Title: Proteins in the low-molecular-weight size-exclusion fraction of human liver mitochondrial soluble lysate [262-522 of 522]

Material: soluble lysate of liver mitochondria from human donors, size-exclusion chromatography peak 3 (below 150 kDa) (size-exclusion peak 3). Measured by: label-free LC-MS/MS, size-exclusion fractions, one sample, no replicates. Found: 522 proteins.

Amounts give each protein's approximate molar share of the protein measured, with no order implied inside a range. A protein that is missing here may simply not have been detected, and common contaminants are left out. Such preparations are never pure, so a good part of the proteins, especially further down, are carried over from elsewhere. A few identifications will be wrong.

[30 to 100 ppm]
gene	protein id
ACAD9	Q9H845
ACADL	P28330
ACADVL	P49748
ACAT2	Q9BWD1
ACOX2	Q99424
ACSF3	Q4G176
ACSM3	Q53FZ2
AKR1C1/AKR1C3/AKR1C2	Q04828
ALDH1A1	P00352
ALDOA	P04075
AMDHD1	Q96NU7
ANXA2/ANXA2P2	P07355
ARSA	P15289
ASS1	P00966
BCAT2	O15382
BCKDHB	P21953
BHMT	Q93088
C8orf82	Q6P1X6
CORO1B	Q9BR76
CORO1C	Q9ULV4
CPT2	P23786
CRAT	P43155
CTSA	P10619
CYB5A	P00167
EPHX2	P34913
ERH	P84090
FAHD1	Q6P587
FBN1	P35555
FDPS	P14324
FDX1	P10109
FGL1	Q08830
FUCA1	P04066
GDI1	P31150
GFM1	Q96RP9
GGH	Q92820
GLB1	P16278
GLDC	P23378
GNMT	Q14749
GRPEL1	Q9HAV7
GRSF1	Q12849
GSR	P00390
HDHD5	Q9BXW7
HEXB	P07686
HNRNPAB	Q99729
HNRNPD	Q14103
HNRNPK	P61978
HNRNPR	O43390
HP	P00738
HPX	P02790
IGLC3/IGLC2	P0DOY3
LAMTOR1	Q6IAA8
LAMTOR3	Q9UHA4
LDHB	P07195
LHPP	Q9H008
LRG1	P02750
LRPPRC	P42704
LUM	P51884
MACROH2A1	O75367
MARS2	Q96GW9
MYG1	Q9HB07
NANS	Q9NR45
NAXD	Q8IW45
NCL	P19338
NDRG2	Q9UN36
NHERF1	O14745
NONO	Q15233
NPM1	P06748
NUDT5	Q9UKK9
NUDT8	Q8WV74
ORM2	P19652
PCK1	P35558
PDXK	O00764
PGM1	P36871
PGM2	Q96G03
PITRM1	Q5JRX3
PLPBP	O94903
PRDX2	P32119
PRKAR2A	P13861
RPL22	P35268
RPLP2	P05387
SELENBP1	Q13228
SERPINA1	P01009
SFPQ	P23246
SNRPD1	P62314
SRSF1	Q07955
SULT1A1/SULT1A2/SULT1A4	P50225
SUOX	P51687
SUPT16H	Q9Y5B9
TGM2	P21980
TIMM8B	Q9Y5J9
TKFC	Q3LXA3
TUFM	P49411
TXN	P10599
TXNDC5	Q8NBS9
XPNPEP3	Q9NQH7
XYLB	O75191

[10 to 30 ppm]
gene name	protein id
ACAD8	Q9UKU7
ACSL1	P33121
ACSS1	Q9NUB1
ACTN4	O43707
AFG3L2	Q9Y4W6
AK3	Q9UIJ7
AK4	P27144
AKR1C4	P17516
ALDOC	P09972
ARHGDIA	P52565
ASAH1	A0A1B0GTP7
BASP1	P80723
C1QBP	Q07021
CALD1	Q05682
CAP1	Q01518
CAPZB	P47756
CD14	P08571
CDH1/CDH3	P12830
CGN	Q9P2M7
CMAS	Q8NFW8
COASY	Q13057
COPG1	Q9Y678
CROT	Q9UKG9
CTNNA1	P35221
CTSB	P07858
CTSC	P53634
DDRGK1	Q96HY6
DIABLO	Q9NR28
DLAT	P10515
DPP7	Q9UHL4
EEF1A1P5/EEF1A1	Q5VTE0
EEF1B2	P24534
EEF1D	P29692
EEF1G	P26641
EIF3D	O15371
FGG	P02679
FKBP4	Q02790
FKBP5	Q13451
FMC1/LUC7L/LUC7L2	Q96HJ9
G3BP1	Q13283
GC	P02774
GCAT	O75600
GLA	P06280
GLS2	Q9UI32
GPT2	Q8TD30
HADHA	P40939
HDHD2	Q9H0R4
HDHD3	Q9BSH5
HEXA	P06865
HNRNPA3	P51991
HSP90AA1	P07900
HYI	Q5T013
IARS2	Q9NSE4
IGHG1	P01857
IMMT	Q16891
ISOC1	Q96CN7
LARS2	Q15031
LETM1	O95202
LIAS	O43766
MLYCD	O95822
MSN	P26038
MTHFD1	P11586
NDUFA5	Q16718
NDUFAF5	Q5TEU4
NDUFS1	P28331
NDUFV1	P49821
OXCT1	P55809
PA2G4	Q9UQ80
PAH	P00439
PCBP1	Q15365
PECR	Q9BY49
PEX19	P40855
PGD	P52209
PLEC	Q15149
PLS3	P13797
PPL	O60437
PRKCSH	P14314
RMDN2	Q96LZ7
RPL11	P62913
RPL30	P62888
RPLP0/RPLP0P6	P05388
RPS12	P25398
SARS2	Q9NP81
SEC13	P55735
SHMT1	P34896
SLC39A14	Q15043
SNRPD3	P62318
STRAP	Q9Y3F4
SYNCRIP	O60506
THNSL1	Q8IYQ7
TIMM9	Q9Y5J7
TPM3	A0A087WWU8
TPP1	O14773
TTC38	Q5R3I4
U2AF2	P26368
UPB1	Q9UBR1
VAPB	O95292
VCL	P18206
YWHAQ	P27348

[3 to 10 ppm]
gene	accession
AASS	Q9UDR5
ACTC1/ACTG2/ACTA1/…	P68032
AFDN	P55196
ALDH18A1	P54886
AP2B1/AP1B1	P63010
APOA1	P02647
ARCN1	P48444
BCKDHA	P12694
BOP1	Q14137
CKB	P12277
CLCC1	Q96S66
DDX1	Q92499
DDX3X	A0A0D9SFB3
DSG2	Q14126
DSP	P15924
ENO3	P13929
FGA	P02671
FGB	P02675
FN1	P02751
GANAB	Q14697
GDA	Q9Y2T3
GDI2	P50395
HADHB	P55084
HDLBP	Q00341
IDH3A	P50213
ITGA1	P56199
LMNB2	Q03252
LTBP1	Q14766
MCCC1	Q96RQ3
ME2	P23368
MIPEP	Q99797
MRPL46	Q9H2W6
NAPRT	Q6XQN6
NID1	P14543
NIPSNAP3A	Q9UFN0
NOP58	Q9Y2X3
OGDH	Q02218
PALM3	A6NDB9
PCBD1	P61457
PDHA1	P08559
PDHX	O00330
PDZK1/PDZK1P1	Q5T2W1
PHGDH	O43175
PKM	A0A804F6T5
SEC16A	O15027
SELENOO	Q9BVL4
SIAE	Q9HAT2
SND1	Q7KZF4
STIP1	P31948
TLN1	Q9Y490
TMLHE	Q9NVH6
USP5	P45974
VTN	P04004
VWA8	A3KMH1
YWHAH	Q04917

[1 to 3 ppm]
gene name	protein id
DHTKD1	Q96HY7
DPYS	Q14117
HSPG2	P98160
MTTP	P55157
MYLK	Q15746
PABPC1	P11940
PSAP	P07602
RAI14	Q9P0K7
UBA1	P22314

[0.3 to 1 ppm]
symbol	accession
HSP90B1	P14625
SPTAN1	Q13813